== Protein mss51 (mss51) in Schizosaccharomyces pombe ==

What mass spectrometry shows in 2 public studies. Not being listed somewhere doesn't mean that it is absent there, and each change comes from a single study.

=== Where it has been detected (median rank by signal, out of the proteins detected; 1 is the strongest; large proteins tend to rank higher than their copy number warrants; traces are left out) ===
- cultured cells; #1800 of 3600 (1 study)

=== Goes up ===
- phosphate-free medium for 8 h vs before starvation — Schizosaccharomyces pombe whole-cell lysates — 1.4x
- phosphate-free medium for 12 h vs before starvation — Schizosaccharomyces pombe whole-cell lysates — 1.6x
- phosphate-free medium for 24 h vs before starvation — Schizosaccharomyces pombe whole-cell lysates — 1.9x